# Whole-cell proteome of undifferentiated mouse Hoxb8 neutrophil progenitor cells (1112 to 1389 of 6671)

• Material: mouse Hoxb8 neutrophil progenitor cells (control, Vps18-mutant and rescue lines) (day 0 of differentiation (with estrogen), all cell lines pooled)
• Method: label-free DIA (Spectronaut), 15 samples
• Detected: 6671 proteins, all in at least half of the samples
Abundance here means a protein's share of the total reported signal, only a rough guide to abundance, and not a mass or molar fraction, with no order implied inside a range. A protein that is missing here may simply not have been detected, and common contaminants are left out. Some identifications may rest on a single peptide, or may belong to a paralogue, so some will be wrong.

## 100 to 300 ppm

| Gene | Accession | Protein |
| --- | --- | --- |
| Actbl2 | Q8BFZ3 | Beta-actin-like protein 2 |
| Actr1b | Q8R5C5 | Beta-centractin |
| Acyp1 | P56376 | Acylphosphatase-1 |
| Ada | P03958 | Adenosine deaminase |
| Adgrg1 | Q8K209 | Adhesion G-protein coupled receptor G1 |
| Adh5 | P28474 | Alcohol dehydrogenase class-3 |
| Adi1 | Q99JT9 | Acireductone dioxygenase |
| Afg3l1 | Q920A7 | Mitochondrial inner membrane m-AAA protease component AFG3L1 |
| Ak3 | Q9WTP7 | GTP:AMP phosphotransferase AK3, mitochondrial |
| Ak9 | G3UYQ4 | Adenylate kinase 9 |
| Anxa2 | P07356 | Annexin A2 |
| Ap1m1 | P35585 | AP-1 complex subunit mu-1 |
| Ap2a1 | P17426 | AP-2 complex subunit alpha-1 |
| Ap2b1 | Q9DBG3 | AP-2 complex subunit beta |
| Ap3s1 | Q9DCR2 | AP-3 complex subunit sigma-1 |
| Apobec3 | Q99J72 | DNA dC->dU-editing enzyme APOBEC-3 |
| Arl6ip5 | Q8R5J9 | PRA1 family protein 3 |
| Atad1 | Q9D5T0 | Outer mitochondrial transmembrane helix translocase |
| Atl3 | Q91YH5 | Atlastin-3 |
| Atp5f1e | P56382 | ATP synthase F(1) complex subunit epsilon, mitochondrial |
| Atp6v0c | P63082 | V-type proton ATPase 16 kDa proteolipid subunit c |
| Atp6v1e1 | P50518 | V-type proton ATPase subunit E 1 |
| Atp6v1h | Q8BVE3 | V-type proton ATPase subunit H |
| Bag6 | Q9Z1R2 | Large proline-rich protein BAG6 |
| Bcap31 | Q61335 | B-cell receptor-associated protein 31 |
| Blmh | Q8R016 | Bleomycin hydrolase |
| Blvra | Q9CY64 | Biliverdin reductase A |
| Cab39 | Q06138 | Calcium-binding protein 39 |
| Cacybp | Q9CXW3 | Calcyclin-binding protein |
| Casp3 | P70677 | Caspase-3 |
| Ccar1 | Q8CH18 | Cell division cycle and apoptosis regulator protein 1 |
| Cd99 | Q8VCN6 | CD99 antigen |
| Cept1 | Q8BGS7 | Choline/ethanolaminephosphotransferase 1 |
| Cggbp1 | Q8BHG9 | CGG triplet repeat-binding protein 1 |
| Chchd3 | Q9CRB9 | MICOS complex subunit Mic19 |
| Cherp | Q8CGZ0 | Calcium homeostasis endoplasmic reticulum protein |
| Ckap5 | A2AGT5 | Cytoskeleton-associated protein 5 |
| Clip1 | Q922J3 | CAP-Gly domain-containing linker protein 1 |
| Cnpy2 | Q9QXT0 | Protein canopy homolog 2 |
| Cope | O89079 | Coatomer subunit epsilon |
| Copg1 | Q9QZE5 | Coatomer subunit gamma-1 |
| Copg2 | Q9QXK3 | Coatomer subunit gamma-2 |
| Cops2 | P61202 | COP9 signalosome complex subunit 2 |
| Cops5 | O35864 | COP9 signalosome complex subunit 5 |
| Cpne2 | P59108 | Copine-2 |
| Creld2 | Q9CYA0 | Protein disulfide isomerase Creld2 |
| Cstdc5 | Q497J0 | Cystatin domain-containing 5 |
| Ctps1 | P70698 | CTP synthase 1 |
| Cul3 | Q9JLV5 | Cullin-3 |
| Cwc22 | Q8C5N3 | Pre-mRNA-splicing factor CWC22 homolog |
| Cyp51a1 | Q8K0C4 | Lanosterol 14-alpha demethylase |
| Cyth4 | Q80YW0 | Cytohesin-4 |
| Dbnl | Q62418 | Drebrin-like protein |
| Dctn2 | Q99KJ8 | Dynactin subunit 2 |
| Ddt | O35215 | D-dopachrome decarboxylase |
| Ddx23 | D3Z0M9 | DEAD (Asp-Glu-Ala-Asp) box polypeptide 23 |
| Ddx46 | Q569Z5 | Probable ATP-dependent RNA helicase DDX46 |
| Ddx47 | Q9CWX9 | Probable ATP-dependent RNA helicase DDX47 |
| Ddx6 | P54823 | Probable ATP-dependent RNA helicase DDX6 |
| Dnajc7 | Q9QYI3 | DnaJ homolog subfamily C member 7 |
| Dpm3 | Q9D1Q4 | Dolichol-phosphate mannosyltransferase subunit 3 |
| Drc1 | Q3USS3 | Dynein regulatory complex protein 1 |
| Dym | Q8CHY3 | Dymeclin |
| Ebna1bp2 | Q9D903 | Probable rRNA-processing protein EBP2 |
| Eci1 | P42125 | Enoyl-CoA delta isomerase 1, mitochondrial |
| Edc4 | A0A0R4J1Q0 | Enhancer of mRNA-decapping protein 4 |
| Eif2a | Q8BJW6 | Eukaryotic translation initiation factor 2A |
| Eif3h | Q91WK2 | Eukaryotic translation initiation factor 3 subunit H |
| Eif4g3 | Q80XI3 | Eukaryotic translation initiation factor 4 gamma 3 |
| Elmo1 | Q8BPU7 | Engulfment and cell motility protein 1 |
| Elp1 | Q7TT37 | Elongator complex protein 1 |
| Emc1 | Q8C7X2 | ER membrane protein complex subunit 1 |
| Endod1 | Q8C522 | Endonuclease domain-containing 1 protein |
| Eny2 | Q9JIX0 | Transcription and mRNA export factor ENY2 |
| Ergic1 | Q9DC16 | Endoplasmic reticulum-Golgi intermediate compartment protein 1 |
| Erh | P84089 | Enhancer of rudimentary homolog |
| Ermp1 | Q3UVK0 | Endoplasmic reticulum metallopeptidase 1 |
| Esd | Q9R0P3 | S-formylglutathione hydrolase |
| Esyt1 | Q3U7R1 | Extended synaptotagmin-1 |
| Ethe1 | Q9DCM0 | Persulfide dioxygenase ETHE1, mitochondrial |
| Etv6 | P97360 | Transcription factor ETV6 |
| Exosc3 | Q7TQK4 | Exosome complex component RRP40 |
| Fam162a | Q9D6U8 | Protein FAM162A |
| Fcgr2 | P08101 | Low affinity immunoglobulin gamma Fc region receptor II |
| Fkbp3 | Q62446 | Peptidyl-prolyl cis-trans isomerase FKBP3 |
| Fundc2 | Q9D6K8 | FUN14 domain-containing protein 2 |
| Fut8 | Q9WTS2 | Alpha-(1,6)-fucosyltransferase |
| Fxr1 | Q61584 | RNA-binding protein FXR1 |
| Gga1 | Q8R0H9 | ADP-ribosylation factor-binding protein GGA1 |
| Glb1 | P23780 | Beta-galactosidase |
| Gmfg | Q9ERL7 | Glia maturation factor gamma |
| Gnai2 | P08752 | Guanine nucleotide-binding protein G(i) subunit alpha-2 |
| Gnl3 | Q8CI11 | Guanine nucleotide-binding protein-like 3 |
| Gpd2 | Q64521 | Glycerol-3-phosphate dehydrogenase, mitochondrial |
| Gps1 | G3UXW9 | COP9 signalosome complex subunit 1 |
| Grk2 | Q99MK8 | Beta-adrenergic receptor kinase 1 |
| Grpel1 | Q99LP6 | GrpE protein homolog 1, mitochondrial |
| Gsn | P13020 | Gelsolin |
| Gtf2i | Q9ESZ8 | General transcription factor II-I |
| Gusb | P12265 | Beta-glucuronidase |
| Gys1 | Q9Z1E4 | Glycogen [starch] synthase, muscle |
| Hat1 | Q8BY71 | Histone acetyltransferase type B catalytic subunit |
| Hdgfl2 | Q3UMU9 | Hepatoma-derived growth factor-related protein 2 |
| Hdhd2 | Q3UGR5 | Haloacid dehalogenase-like hydrolase domain-containing protein 2 |
| Hdlbp | Q8VDJ3 | Vigilin |
| Heatr1 | G3X9B1 | HEAT repeat-containing 1 |
| Hexb | P20060 | Beta-hexosaminidase subunit beta |
| Hk2 | O08528 | Hexokinase-2 |
| Hmgn5 | Q9JL35 | High mobility group nucleosome-binding domain-containing protein 5 |
| Hnrnpll | Q921F4 | Heterogeneous nuclear ribonucleoprotein L-like |
| Hp1bp3 | Q3TEA8 | Heterochromatin protein 1-binding protein 3 |
| Hsd17b4 | P51660 | Peroxisomal multifunctional enzyme type 2 |
| Hspa14 | Q99M31 | Heat shock 70 kDa protein 14 |
| Hypk | Q9CR41 | Huntingtin-interacting protein K |
| Ifitm2 | Q99J93 | Interferon-induced transmembrane protein 2 |
| Ilf2 | Q9CXY6 | Interleukin enhancer-binding factor 2 |
| Ilk | O55222 | Scaffold protein ILK |
| Impa2 | Q91UZ5 | Inositol monophosphatase 2 |
| Ipo7 | Q9EPL8 | Importin-7 |
| Iqca1l | A6H690 | IQ and AAA domain-containing protein 1-like |
| Iqgap1 | Q9JKF1 | Ras GTPase-activating-like protein IQGAP1 |
| Itga6 | Q61739 | Integrin alpha-6 |
| Itgal | P24063 | Integrin alpha-L |
| Kif2a | P28740 | Kinesin-like protein KIF2A |
| Kpna2 | P52293 | Importin subunit alpha-1 |
| Lamtor5 | Q9D1L9 | Ragulator complex protein LAMTOR5 |
| Larp1 | Q6ZQ58 | La-related protein 1 |
| Lnpk | Q7TQ95 | Endoplasmic reticulum junction formation protein lunapark |
| Lrpap1 | P55302 | Alpha-2-macroglobulin receptor-associated protein |
| Lrrfip1 | Q3UZ39 | Leucine-rich repeat flightless-interacting protein 1 |
| Luc7l | Q9CYI4 | Putative RNA-binding protein Luc7-like 1 |
| Luc7l2 | Q7TNC4 | Putative RNA-binding protein Luc7-like 2 |
| Lypla1 | P97823 | Acyl-protein thioesterase 1 |
| Lyz2 | P08905 | Lysozyme C-2 |
| Mad2l1 | Q9Z1B5 | Mitotic spindle assembly checkpoint protein MAD2A |
| Magt1 | Q9CQY5 | Dolichyl-diphosphooligosaccharide--protein glycosyltransferase subunit MAGT1 |
| Map1lc3b | Q9CQV6 | Microtubule-associated protein 1 light chain 3 beta |
| Mapk14 | P47811 | Mitogen-activated protein kinase 14 |
| Mapkapk2 | P49138 | MAP kinase-activated protein kinase 2 |
| Marcksl1 | P28667 | MARCKS-related protein |
| Mbnl1 | Q9JKP5 | Muscleblind-like protein 1 |
| Mdn1 | A2ANY6 | Midasin |
| Memo1 | Q91VH6 | Protein MEMO1 |
| Mical1 | Q8VDP3 | [F-actin]-monooxygenase MICAL1 |
| Mrpl17 | Q9D8P4 | Large ribosomal subunit protein bL17m |
| Mrpl4 | Q9DCU6 | Large ribosomal subunit protein uL4m |
| Mrpl43 | Q99N89 | Large ribosomal subunit protein mL43 |
| Mrpl9 | Q99N94 | Large ribosomal subunit protein bL9m |
| Mrps22 | Q9CXW2 | Small ribosomal subunit protein mS22 |
| Mrps28 | Q9CY16 | Small ribosomal subunit protein bS1m |
| Mtatp8 | P03930 | ATP synthase F(0) complex subunit 8 |
| Mthfd2 | P18155 | Bifunctional methylenetetrahydrofolate dehydrogenase/cyclohydrolase, mitochondrial |
| Naca | P70670 | Nascent polypeptide-associated complex subunit alpha, muscle-specific form |
| Napa | Q9DB05 | Alpha-soluble NSF attachment protein |
| Naxe | Q8K4Z3 | NAD(P)H-hydrate epimerase |
| Ncapg | E9PWG6 | Non-SMC condensin I complex, subunit G |
| Ndufa13 | Q9ERS2 | NADH dehydrogenase [ubiquinone] 1 alpha subcomplex subunit 13 |
| Ndufa2 | Q9CQ75 | NADH dehydrogenase [ubiquinone] 1 alpha subcomplex subunit 2 |
| Ndufa8 | Q9DCJ5 | NADH dehydrogenase [ubiquinone] 1 alpha subcomplex subunit 8 |
| Ndufab1 | Q9CR21 | Acyl carrier protein, mitochondrial |
| Ndufb6 | Q3UIU2 | NADH dehydrogenase [ubiquinone] 1 beta subcomplex subunit 6 |
| Ndufs2 | Q91WD5 | NADH dehydrogenase [ubiquinone] iron-sulfur protein 2, mitochondrial |
| Nipsnap2 | O55126 | Protein NipSnap homolog 2 |
| Nop10 | Q9CQS2 | H/ACA ribonucleoprotein complex subunit 3 |
| Npepps | Q11011 | Puromycin-sensitive aminopeptidase |
| Nup205 | B9EJ54 | MCG21756, isoform CRA_b |
| Nup210 | Q9QY81 | Nuclear pore membrane glycoprotein 210 |
| Nup98 | Q6PFD9 | Nuclear pore complex protein Nup98-Nup96 |
| Ogfr | Q99PG2 | Opioid growth factor receptor |
| Ogt | Q8CGY8 | UDP-N-acetylglucosamine--peptide N-acetylglucosaminyltransferase 110 kDa subunit |
| Orc6 | Q9WUJ8 | Origin recognition complex subunit 6 |
| Osbpl8 | B9EJ86 | Oxysterol-binding protein-related protein 8 |
| Ostf1 | Q62422 | Osteoclast-stimulating factor 1 |
| Otub1 | Q7TQI3 | Ubiquitin thioesterase OTUB1 |
| Oxct1 | Q9D0K2 | Succinyl-CoA:3-ketoacid coenzyme A transferase 1, mitochondrial |
| P10404 | P10404 | MLV-related proviral Env polyprotein |
| Pabpn1 | Q8CCS6 | Polyadenylate-binding protein 2 |
| Pcnp | Q6P8I4 | PEST proteolytic signal-containing nuclear protein |
| Pcnt | A0A1W2P737 | Pericentrin |
| Pdcd10 | Q8VE70 | Programmed cell death protein 10 |
| Pdcd5 | P56812 | Programmed cell death protein 5 |
| Pdcd6 | P12815 | Programmed cell death protein 6 |
| Pes1 | Q9EQ61 | Pescadillo homolog |
| Pfdn6 | Q03958 | Prefoldin subunit 6 |
| Pfkfb3 | A0A0A6YY64 | 6-phosphofructo-2-kinase/fructose-2,6-biphosphatase 3 |
| Pfkp | Q9WUA3 | ATP-dependent 6-phosphofructokinase, platelet type |
| Pgp | Q8CHP8 | Glycerol-3-phosphate phosphatase |
| Pigs | Q6PD26 | GPI-anchor transamidase component PIGS |
| Pin4 | Q9CWW6 | Peptidyl-prolyl cis-trans isomerase NIMA-interacting 4 |
| Plpbp | Q9Z2Y8 | Pyridoxal phosphate homeostasis protein |
| Pmm2 | Q9Z2M7 | Phosphomannomutase 2 |
| Pmpcb | Q9CXT8 | Mitochondrial-processing peptidase subunit beta |
| Pnpt1 | Q8K1R3 | Polyribonucleotide nucleotidyltransferase 1, mitochondrial |
| Polr2c | P97760 | DNA-directed RNA polymerase II subunit RPB3 |
| Ppif | Q99KR7 | Peptidyl-prolyl cis-trans isomerase F, mitochondrial |
| Ppp2cb | P62715 | Serine/threonine-protein phosphatase 2A catalytic subunit beta isoform |
| Ppp2r2a | Q6P1F6 | Serine/threonine-protein phosphatase 2A 55 kDa regulatory subunit B alpha isoform |
| Ppp6r3 | Q922D4 | Serine/threonine-protein phosphatase 6 regulatory subunit 3 |
| Prdx4 | O08807 | Peroxiredoxin-4 |
| Prkcd | P28867 | Protein kinase C delta type |
| Prmt5 | A0A0R4J049 | Protein arginine N-methyltransferase 5 |
| Prpsap1 | Q9D0M1 | Phosphoribosyl pyrophosphate synthase-associated protein 1 |
| Prrc2c | Q3TLH4 | Protein PRRC2C |
| Psmb1 | O09061 | Proteasome subunit beta type-1 |
| Psmd4 | O35226 | 26S proteasome non-ATPase regulatory subunit 4 |
| Psmd8 | Q9CX56 | 26S proteasome non-ATPase regulatory subunit 8 |
| Ptcd3 | Q14C51 | Small ribosomal subunit protein mS39 |
| Pus7 | Q91VU7 | Pseudouridylate synthase 7 homolog |
| Pygl | Q9ET01 | Glycogen phosphorylase, liver form |
| Pym1 | Q8CHP5 | Partner of Y14 and mago |
| Rab2a | P53994 | Ras-related protein Rab-2A |
| Rab37 | Q9JKM7 | Ras-related protein Rab-37 |
| Rad23a | P54726 | UV excision repair protein RAD23 homolog A |
| Rae1 | Q8C570 | mRNA export factor |
| Raver1 | Q9CW46 | Ribonucleoprotein PTB-binding 1 |
| Rbm14 | Q8C2Q3 | RNA-binding protein 14 |
| Rbm17 | Q8JZX4 | Splicing factor 45 |
| Rbmxl1 | Q91VM5 | RNA binding motif protein, X-linked-like-1 |
| Rfc2 | Q9WUK4 | Replication factor C subunit 2 |
| Rfc3 | Q8R323 | Replication factor C subunit 3 |
| Rfc4 | Q99J62 | Replication factor C subunit 4 |
| Ric1 | Q69ZJ7 | Guanine nucleotide exchange factor subunit RIC1 |
| Rpl37a | P61514 | Large ribosomal subunit protein eL43 |
| Rrp1 | P56183 | Ribosomal RNA processing protein 1 homolog A |
| Rrp12 | Q6P5B0 | RRP12-like protein |
| Rtn4 | Q99P72 | Reticulon-4 |
| S100a13 | P97352 | Protein S100-A13 |
| Sae1 | Q9R1T2 | SUMO-activating enzyme subunit 1 |
| Scamp2 | A0A1L1SUU4 | Secretory carrier-associated membrane protein |
| Sec24c | G3X972 | SEC24 related gene family, member C (S. cerevisiae), isoform CRA_a |
| Sephs1 | Q8BH69 | Selenide, water dikinase 1 |
| Septin2 | P42208 | Septin-2 |
| Sf1 | Q64213 | Splicing factor 1 |
| Sf3a2 | G3UVU2 | Splicing factor 3A subunit 2 |
| Sf3b6 | P59708 | Splicing factor 3B subunit 6 |
| Skp1 | Q9WTX5 | S-phase kinase-associated protein 1 |
| Slc25a1 | Q8JZU2 | Tricarboxylate transport protein, mitochondrial |
| Slirp | Q9D8T7 | SRA stem-loop-interacting RNA-binding protein, mitochondrial |
| Smarcd2 | Q99JR8 | SWI/SNF-related matrix-associated actin-dependent regulator of chromatin subfamily D member 2 |
| Smarce1 | O54941 | SWI/SNF-related matrix-associated actin-dependent regulator of chromatin subfamily E member 1 |
| Smc2 | Q8CG48 | Structural maintenance of chromosomes protein 2 |
| Smc3 | Q9CW03 | Structural maintenance of chromosomes protein 3 |
| Smchd1 | Q6P5D8 | Structural maintenance of chromosomes flexible hinge domain-containing protein 1 |
| Snrpb2 | Q9CQI7 | U2 small nuclear ribonucleoprotein B'' |
| Snrpd3 | P62320 | Small nuclear ribonucleoprotein Sm D3 |
| Sord | Q64442 | Sorbitol dehydrogenase |
| Spcs1 | A0A2I3BRW0 | Signal peptidase complex subunit 1 |
| Spout1 | Q3UHX9 | 28S rRNA (uridine-N(3))-methyltransferase |
| Srgap2 | Q91Z67 | SLIT-ROBO Rho GTPase-activating protein 2 |
| Sri | Q6P069 | Sorcin |
| Srp19 | G5E8T3 | Signal recognition particle 19 kDa protein |
| Srpk1 | O70551 | SRSF protein kinase 1 |
| Srsf11 | E9Q6E5 | Serine/arginine-rich-splicing factor 11 |
| Ssbp1 | Q8R2K3 | Single-stranded DNA binding protein 1 |
| Stat3 | P42227 | Signal transducer and activator of transcription 3 |
| Stom | P54116 | Stomatin |
| Sugt1 | Q9CX34 | Protein SGT1 homolog |
| Tapbp | Q9R233 | Tapasin |
| Tbc1d15 | Q9CXF4 | TBC1 domain family member 15 |
| Tbca | P48428 | Tubulin-specific chaperone A |
| Tcerg1 | Q8CGF7 | Transcription elongation regulator 1 |
| Tcof1 | H3BL37 | Treacle protein |
| Thy1 | P01831 | Thy-1 membrane glycoprotein |
| Tial1 | P70318 | Nucleolysin TIAR |
| Ticrr | Q8BQ33 | Treslin |
| Timm9 | Q9WV98 | Mitochondrial import inner membrane translocase subunit Tim9 |
| Tmed2 | Q9R0Q3 | Transmembrane emp24 domain-containing protein 2 |
| Tmem256 | Q5F285 | Transmembrane protein 256 |
| Trir | Q9D735 | Telomerase RNA component interacting RNase |
| Twf2 | Q9Z0P5 | Twinfilin-2 |
| Txndc17 | Q9CQM5 | Thioredoxin domain-containing protein 17 |
| Txndc5 | Q91W90 | Thioredoxin domain-containing protein 5 |
| Ubr2 | Q6WKZ8 | E3 ubiquitin-protein ligase UBR2 |
| Uchl3 | Q9JKB1 | Ubiquitin carboxyl-terminal hydrolase isozyme L3 |
| Vdac3 | Q60931 | Non-selective voltage-gated ion channel VDAC3 |
| Yipf5 | Q9EQQ2 | Protein YIPF5 |
| Yme1l1 | O88967 | ATP-dependent zinc metalloprotease YME1L1 |
| Zyx | Q62523 | Zyxin |